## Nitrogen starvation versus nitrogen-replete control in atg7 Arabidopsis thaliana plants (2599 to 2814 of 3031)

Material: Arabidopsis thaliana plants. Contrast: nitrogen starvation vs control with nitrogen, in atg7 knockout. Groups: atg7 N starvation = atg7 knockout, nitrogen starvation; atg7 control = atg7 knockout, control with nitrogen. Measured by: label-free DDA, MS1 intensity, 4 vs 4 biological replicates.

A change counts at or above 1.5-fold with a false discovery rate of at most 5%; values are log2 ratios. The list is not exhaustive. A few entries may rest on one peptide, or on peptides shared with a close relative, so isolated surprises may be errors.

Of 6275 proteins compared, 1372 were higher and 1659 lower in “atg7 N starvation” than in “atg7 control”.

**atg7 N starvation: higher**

| gene | name | log2 fold change | q |
| --- | --- | --- | --- |
| UBP6 | Ubiquitin carboxyl-terminal hydrolase 6 | +0.6 | 1e-05 |
| At1g31730 | AP-4 complex subunit epsilon | +0.6 | 0.0002 |
| RPT3 | 26S proteasome regulatory subunit 6B homolog | +0.6 | 5e-06 |
| RABD2A | Ras-related protein RABD2a | +0.6 | 8e-05 |
| HIR2 | Hypersensitive-induced response protein 2 | +0.6 | 0.002 |
| PGDH1 | D-3-phosphoglycerate dehydrogenase 1, chloroplastic | +0.6 | 5e-05 |
| FTB | Protein farnesyltransferase subunit beta | +0.6 | 0.002 |
| PUMY | Pseudouridine-5'-phosphate glycosidase | +0.6 | 0.001 |
| At1g01800 | NAD(P)-binding Rossmann-fold superfamily protein | +0.6 | 3e-05 |
| SCP2 | Sterol carrier protein 2 | +0.6 | 2e-05 |
| LOG7 | Cytokinin riboside 5'-monophosphate phosphoribohydrolase LOG7 | +0.6 | 0.005 |
| ASA1 | Anthranilate synthase alpha subunit 1, chloroplastic | +0.6 | 4e-05 |
| CSY3 | Citrate synthase 3, peroxisomal | +0.6 | 1e-05 |
| At1g21080 | At1g21080/T22I11_9 | +0.6 | 3e-05 |
| At4g35360 | Pantothenate kinase | +0.6 | 0.008 |
| At1g18980 | Germin-like protein subfamily T member 2 | +0.6 | 0.0002 |
| SDH1-1 | Succinate dehydrogenase [ubiquinone] flavoprotein subunit 1, mitochondrial | +0.6 | 0.0003 |
| PFP-ALPHA2 | Pyrophosphate--fructose 6-phosphate 1-phosphotransferase subunit alpha 2 | +0.6 | 3e-06 |
| At4g20840 | Berberine bridge enzyme-like 21 | +0.6 | 0.001 |
| At1g77330 | 1-aminocyclopropane-1-carboxylate oxidase 5 | +0.6 | 2e-05 |
| RABA1D | Ras-related protein RABA1d | +0.6 | 0.0007 |
| At3g19870 | AP-5 complex subunit beta-like protein | +0.6 | 0.001 |
| At3g47590 | Alpha/beta-Hydrolases superfamily protein | +0.6 | 3e-05 |
| FPGS1 | Folylpolyglutamate synthase | +0.6 | 0.0001 |
| At1g14960 | (thale cress) hypothetical protein | +0.6 | 0.007 |
| DJ1E | DJ-1 protein homolog E | +0.6 | 0.0002 |
| RANBP1B | Ran-binding protein 1 homolog b | +0.6 | 0.0005 |
| KINB2 | SNF1-related protein kinase regulatory subunit beta-2 | +0.6 | 0.0005 |
| AHP3 | Histidine-containing phosphotransfer protein 3 | +0.6 | 0.003 |
| RGP5 | Probable UDP-arabinopyranose mutase 5 | +0.6 | 4e-06 |
| PPOX2 | Protoporphyrinogen oxidase 2, chloroplastic/mitochondrial | +0.6 | 0.0008 |
| UPL1 | E3 ubiquitin-protein ligase UPL1 | +0.6 | 0.002 |
| RPN12A | 26S proteasome non-ATPase regulatory subunit 8 homolog A | +0.6 | 3e-06 |
| ACT2 | Actin-2 | +0.6 | 0.0001 |
| ACBP2 | Acyl-CoA-binding domain-containing protein 2 | +0.6 | 0.03 |
| MLO6 | MLO-like protein 6 | +0.6 | 0.02 |
| AAE13 | Malonate--CoA ligase | +0.6 | 0.0002 |
| AOC3 | Allene oxide cyclase 3, chloroplastic | +0.6 | 0.002 |
| AT5G56350.1 |  | +0.6 | 9e-07 |
| At4g26910 | Dihydrolipoyllysine-residue succinyltransferase component of 2-oxoglutarate dehydrogenase complex 2, mitochondrial | +0.6 | 0.004 |
| At3g53180 | nodulin/glutamine synthase-like protein | +0.6 | 3e-06 |
| PLDALPHA1 | Phospholipase D alpha 1 | +0.6 | 2e-06 |
| At2g26210 | Uncharacterized protein At2g26210 | +0.6 | 0.005 |
| SCPL29 | Serine carboxypeptidase-like 29 | +0.6 | 0.0002 |
| ACX3 | Acyl-coenzyme A oxidase 3, peroxisomal | +0.6 | 9e-06 |
| RNS2 | Ribonuclease 2 | +0.6 | 0.0001 |
| IGMT5 | Indole glucosinolate O-methyltransferase 5 | +0.6 | 9e-06 |
| NUDT26 | Nudix hydrolase 26, chloroplastic | +0.6 | 0.0005 |
| AT5G65530.1 | Arabidopsis receptor-like cytoplasmic kinase AtRLCK VI_A3 | +0.6 | 0.001 |
| TADA | tRNA(adenine(34)) deaminase, chloroplastic | +0.6 | 0.007 |
| HDA5 | Histone deacetylase 5 | +0.6 | 0.0001 |
| GWD1 | Alpha-glucan water dikinase 1, chloroplastic | +0.6 | 0.001 |
| ACO3 | Aconitate hydratase 3, mitochondrial | +0.6 | 3e-06 |
| TGG4 | Myrosinase 4 | +0.6 | 0.03 |
| ORP3B | Oxysterol-binding protein-related protein 3B | +0.6 | 0.0002 |
| COX5B-2 | Cytochrome c oxidase subunit 5b-2, mitochondrial | +0.6 | 0.0002 |
| NUDT1 | Nudix hydrolase 1 | +0.6 | 0.0003 |
| COG8 | Conserved oligomeric Golgi complex subunit 8 | +0.6 | 0.04 |
| ABA2 | Xanthoxin dehydrogenase | +0.6 | 0.0004 |
| ACLA-3 | ATP-citrate synthase alpha chain protein 3 | +0.6 | 8e-06 |
| VPS9A | Vacuolar protein sorting-associated protein 9A | +0.6 | 0.0003 |
| CAD1 | Probable cinnamyl alcohol dehydrogenase 1 | +0.6 | 2e-05 |
| DHAR1 | Glutathione S-transferase DHAR1, mitochondrial | +0.6 | 0.0002 |
| NUP58 | Nuclear pore complex protein NUP58 | +0.6 | 0.008 |
| GLY3 | Persulfide dioxygenase ETHE1 homolog, mitochondrial | +0.6 | 0.0001 |
| BHLH78 | Transcription factor bHLH78 | +0.6 | 0.004 |
| At1g75220 | Sugar transporter ERD6-like 6 | +0.6 | 0.03 |
| At2g47970 | NPL4-like protein 2 | +0.6 | 4e-05 |
| ACT7 | Actin-7 | +0.6 | 4e-05 |
| RBG6 | Small ribosomal subunit protein mS86 | +0.6 | 0.01 |
| At1g64490 | (thale cress) hypothetical protein | +0.6 | 0.003 |
| At3g09350 | Fes1A | +0.6 | 0.0001 |
| VPS35B | Vacuolar protein sorting-associated protein 35B | +0.6 | 0.02 |
| GRF7 | 14-3-3-like protein GF14 nu | +0.6 | 2e-05 |
| MVD1 | Diphosphomevalonate decarboxylase MVD1, peroxisomal | +0.6 | 0.0002 |
| FYPP3 | Phytochrome-associated serine/threonine-protein phosphatase 3 | +0.6 | 3e-05 |
| PRA1B4 | PRA1 family protein B4 | +0.6 | 0.002 |
| PFD4 | Prefoldin subunit 4 | +0.6 | 0.006 |
| COI1 | Coronatine-insensitive protein 1 | +0.6 | 0.0002 |
| BGLU42 | Beta-glucosidase 42 | +0.6 | 0.0001 |
| TRX3 | Thioredoxin H3 | +0.6 | 0.0001 |
| At3g27570 | AT3g27570/MMJ24_12 | +0.6 | 0.001 |
| GSH1 | Glutamate--cysteine ligase, chloroplastic | +0.6 | 6e-06 |
| CSY4 | Citrate synthase 4, mitochondrial | +0.6 | 5e-06 |
| At1g16270 | B4 Raf-like protein kinase | +0.6 | 0.002 |
| HSP70-3 | Heat shock 70 kDa protein 3 | +0.6 | 2e-06 |
| DPL1 | Sphingosine-1-phosphate lyase | +0.6 | 0.0005 |
| GLX1 | Lactoylglutathione lyase GLX1 | +0.6 | 2e-06 |
| CPA | N-carbamoylputrescine amidase | +0.6 | 4e-05 |
| PAD2 | Proteasome subunit alpha type-7-B | +0.6 | 2e-05 |
| At3g04780 | PITH domain-containing protein At3g04780 | +0.6 | 0.0003 |
| AT4G00860.1 | Arabidopsis thaliana ozone-induced protein 1 | +0.6 | 0.004 |
| RABA5B | Ras-related protein RABA5b | +0.6 | 0.04 |
| SAE2 | SUMO-activating enzyme subunit 2 | +0.6 | 0.002 |
| PUB13 | U-box domain-containing protein 13 | +0.6 | 0.001 |
| PAA1 | Proteasome subunit alpha type-6-A | +0.6 | 8e-06 |
| ALDH10A8 | Aminoaldehyde dehydrogenase ALDH10A8, chloroplastic | +0.6 | 5e-06 |

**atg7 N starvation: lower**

| gene | name | log2 fold change | q |
| --- | --- | --- | --- |
| INVE | Alkaline/neutral invertase E, chloroplastic | -0.9 | 0.002 |
| AT4G37160.1 | SKU5 similar 15 | -0.9 | 0.04 |
| psbB | Photosystem II CP47 reaction center protein | -0.9 | 0.005 |
| At2g34040 | Apoptosis inhibitory protein 5 (API5) | -0.9 | 1e-05 |
| TIC20-II | Protein TIC 20-II, chloroplastic | -0.9 | 0.0003 |
| OMR1 | Threonine dehydratase biosynthetic, chloroplastic | -0.9 | 8e-05 |
| GPX3 | Probable glutathione peroxidase 3, mitochondrial | -0.9 | 0.006 |
| At2g42690 | Phospholipase A1-IIdelta | -0.9 | 1e-05 |
| WIN1 | Acetylornithine aminotransferase, chloroplastic/mitochondrial | -0.9 | 9e-07 |
| At3g07660 | Flocculation protein (DUF1296) | -0.9 | 0.0003 |
| AED3 | Aspartyl protease AED3 | -0.9 | 0.0002 |
| At5g02890 | HXXXD-type acyl-transferase family protein | -0.9 | 0.001 |
| RPL18B | Large ribosomal subunit protein eL18y | -0.9 | 0.0001 |
| GAUT3 | Probable galacturonosyltransferase 3 | -0.9 | 0.002 |
| At1g02475 | Polyketide cyclase/dehydrase and lipid transport superfamily protein | -0.9 | 0.002 |
| SMD1B | Small nuclear ribonucleoprotein SmD1b | -0.9 | 0.0006 |
| CAMTA5 | Calmodulin-binding transcription activator 5 | -0.8 | 5e-05 |
| AT4G38810.2 | CALCIUM SENSOR | -0.8 | 0.0002 |
| SEC15B | Exocyst complex component SEC15B | -0.8 | 0.002 |
| SFR2 | Galactolipid galactosyltransferase SFR2, chloroplastic | -0.8 | 0.004 |
| PIP1-5 | Probable aquaporin PIP1-5 | -0.8 | 0.0001 |
| At2g24290 | Expressed protein | -0.8 | 0.03 |
| SDR | Tropinone reductase homolog At2g29360 | -0.8 | 0.0007 |
| At1g33780 | Electron transporter, putative (DUF179) | -0.8 | 0.0004 |
| SIR | Assimilatory sulfite reductase (ferredoxin), chloroplastic | -0.8 | 7e-06 |
| At2g44640 | Expressed protein | -0.8 | 2e-06 |
| MES10 | Methylesterase 10 | -0.8 | 0.003 |
| IMPA9 | Importin subunit alpha-9 | -0.8 | 0.0004 |
| At3g23300 | Probable methyltransferase PMT1 | -0.8 | 0.003 |
| RTNLB6 | Reticulon-like protein B6 | -0.8 | 0.05 |
| CLSC5 | Probable methyltransferase At1g29790 | -0.8 | 0.004 |
| TIM22-2 | Chloroplastic import inner membrane translocase subunit TIM22-2 | -0.8 | 0.002 |
| LUH | Transcriptional corepressor LEUNIG_HOMOLOG | -0.8 | 0.002 |
| At5g01710 | Methyltransferase | -0.8 | 0.01 |
| GDH2 | Glutamate dehydrogenase 2 | -0.8 | 6e-07 |
| At5g28350 | Quinoprotein amine dehydrogenase, beta chain-like RIC1-like guanyl-nucleotide exchange factor | -0.8 | 0.007 |
| CYP51G1 | Sterol 14-demethylase | -0.8 | 0.005 |
| NMT3 | Phosphoethanolamine N-methyltransferase 3 | -0.8 | 0.0001 |
| RPS8A | Small ribosomal subunit protein eS8z | -0.8 | 7e-05 |
| BPG2 | GTP-binding protein BRASSINAZOLE INSENSITIVE PALE GREEN 2, chloroplastic | -0.8 | 8e-05 |
| CuAOgamma1 | Amine oxidase [copper-containing] gamma 1 | -0.8 | 0.0008 |
| NIH | DExH-box ATP-dependent RNA helicase DExH2 | -0.8 | 0.001 |
| At4g21570 | Organic solute transporter ostalpha protein (DUF300) | -0.8 | 0.001 |
| SHM3 | Serine hydroxymethyltransferase 3, chloroplastic | -0.8 | 2e-06 |
| At2g18990 | Thioredoxin domain-containing protein 9 homolog | -0.8 | 2e-05 |
| ECT2 | YTH domain-containing protein ECT2 | -0.8 | 0.0002 |
| CPK4 | Calcium-dependent protein kinase 4 | -0.8 | 1e-05 |
| RPL13AC | Large ribosomal subunit protein uL13x | -0.8 | 0.0002 |
| At2g25730 | Zinc finger FYVE domain protein | -0.8 | 0.02 |
| At5g24840 | tRNA (guanine-N(7)-)-methyltransferase | -0.8 | 0.001 |
| PER32 | Peroxidase 32 | -0.8 | 0.0002 |
| At1g03680 | Thioredoxin M1, chloroplastic | -0.8 | 1e-06 |
| ECP63 | Late embryogenesis abundant protein ECP63 | -0.8 | 0.005 |
| At4g37920 | Uncharacterized protein At4g37920 | -0.8 | 0.0009 |
| APS3 | ATP-sulfurylase 3, chloroplastic | -0.8 | 0.0005 |
| At5g15810 | tRNA (guanine(26)-N(2))-dimethyltransferase 1 | -0.8 | 0.0006 |
| CSP2 | Cold shock protein 2 | -0.8 | 6e-05 |
| At2g40660 | Nucleic acid-binding, OB-fold-like protein | -0.8 | 4e-06 |
| At4g27450 | HYPOXIA RESPONSE UNKNOWN PROTEIN 54 | -0.8 | 0.002 |
| At5g48480 | Uncharacterized protein At5g48480 | -0.8 | 9e-06 |
| AP17 | AP-2 complex subunit sigma | -0.8 | 0.0001 |
| SBP3 | Selenium-binding protein 3 | -0.8 | 2e-05 |
| LSH3 | Protein LIGHT-DEPENDENT SHORT HYPOCOTYLS 3 | -0.8 | 0.0006 |
| CUL3A | Cullin-3A | -0.8 | 0.0005 |
| KPHMT1 | 3-methyl-2-oxobutanoate hydroxymethyltransferase 1, mitochondrial | -0.8 | 0.02 |
| PMDH2 | Malate dehydrogenase 2, peroxisomal | -0.8 | 9e-05 |
| At2g30695 | peptidylprolyl isomerase | -0.8 | 5e-05 |
| LACS1 | Long chain acyl-CoA synthetase 1 | -0.8 | 0.01 |
| AT1G75388.1 | conserved peptide upstream open reading frame 5 | -0.8 | 0.0007 |
| PEX11D | Peroxisomal membrane protein 11D | -0.8 | 0.001 |
| MOR1 | Protein MOR1 | -0.8 | 0.0002 |
| AAO | L-ascorbate oxidase | -0.8 | 9e-05 |
| OST1A | Dolichyl-diphosphooligosaccharide--protein glycosyltransferase subunit 1A | -0.8 | 0.0002 |
| RRF | Ribosome-recycling factor, chloroplastic | -0.8 | 6e-05 |
| RACK1C | Small ribosomal subunit protein RACK1x | -0.8 | 4e-06 |
| At1g04340 | (thale cress) hypothetical protein | -0.8 | 0.001 |
| RAE1 | Protein RAE1 | -0.8 | 0.0005 |
| At5g61970 | Signal recognition particle subunit SRP68 | -0.8 | 3e-05 |
| AT2G30200.1 | EMBRYO DEFECTIVE 3147, malonyl CoA-ACP malonyltransferase | -0.8 | 3e-06 |
| OEP80 | Outer envelope protein 80, chloroplastic | -0.8 | 0.005 |
| PIP2-1 | Aquaporin PIP2-1 | -0.8 | 0.0008 |
| SCPL34 | Serine carboxypeptidase-like 34 | -0.8 | 2e-05 |
| SMD3B | Small nuclear ribonucleoprotein SmD3b | -0.8 | 0.006 |
| UGE1 | Bifunctional UDP-glucose 4-epimerase and UDP-xylose 4-epimerase 1 | -0.8 | 6e-06 |
| ATJ15 | Chaperone protein dnaJ 15 | -0.8 | 0.007 |
| CB5LP | Cytochrome B5-like protein | -0.8 | 0.003 |
| SBTI1.1 | Subtilisin-like protease SBT1.1 | -0.8 | 0.003 |
| FFC | Signal recognition particle subunit SRP54, chloroplastic | -0.8 | 4e-05 |
| ACA8 | Calcium-transporting ATPase 8, plasma membrane-type | -0.8 | 0.02 |
| At1g60080 | Ribosomal RNA-processing protein 43 | -0.8 | 0.003 |
| At3g32930 | 6,7-dimethyl-8-ribityllumazine synthase | -0.8 | 0.004 |
| At2g31740 | S-adenosyl-L-methionine-dependent methyltransferases superfamily protein | -0.8 | 0.007 |
| CPN20 | 20 kDa chaperonin, chloroplastic | -0.8 | 8e-06 |
| SEC3A | Exocyst complex component SEC3A | -0.8 | 0.0005 |
| At1g21670 | (thale cress) hypothetical protein | -0.8 | 0.002 |
| PWP2 | Periodic tryptophan protein 2 | -0.8 | 0.0003 |
| At1g09290 | Uncharacterized protein At1g09290 | -0.8 | 0.01 |
| BXL7 | Probable beta-D-xylosidase 7 | -0.8 | 1e-05 |
| At1g18720 | At1g18720/F6A14_17 | -0.8 | 0.02 |
| At4g38890 | tRNA-dihydrouridine(47) synthase [NAD(P)(+)]-like | -0.8 | 0.0004 |
| AT1G03110.1 | tRNA modification 82 | -0.8 | 0.0004 |
| RPL34C | Large ribosomal subunit protein eL34x | -0.8 | 5e-05 |
| At1g68680 | At1g68680 | -0.8 | 0.005 |
| RPS15AA | Small ribosomal subunit protein uS8z/uS8w | -0.8 | 5e-06 |
| At5g48220 | indole-3-glycerol-phosphate synthase | -0.8 | 0.004 |
| At2g21530 | At2g21530 | -0.8 | 1e-05 |
| RPS5A | Small ribosomal subunit protein uS7z | -0.8 | 0.0007 |
| At1g74260 | Probable phosphoribosylformylglycinamidine synthase, chloroplastic/mitochondrial | -0.8 | 5e-05 |
| PLAT2 | PLAT domain-containing protein 2 | -0.8 | 0.0002 |
| At3g03320 | ASCH domain-containing protein | -0.8 | 0.02 |
| ALDH22A1 | Aldehyde dehydrogenase 22A1 | -0.8 | 0.005 |
| LPAT2 | 1-acyl-sn-glycerol-3-phosphate acyltransferase 2 | -0.8 | 0.002 |
| At1g28670 | GDSL esterase/lipase At1g28670 | -0.8 | 0.002 |
| At2g35605 | (thale cress) hypothetical protein | -0.8 | 0.0002 |
| UBA2A | UBP1-associated protein 2A | -0.8 | 0.0003 |
| At3g17780 | Endoplasmic reticulum transmembrane protein | -0.8 | 0.002 |
| PCMP-H28 | Pentatricopeptide repeat-containing protein At4g21065 | -0.8 | 0.02 |
| At5g49110 | Fanconi anemia group I-like protein | -0.8 | 0.0003 |
| At5g04885 | Uncharacterized protein At5g04885 | -0.8 | 4e-05 |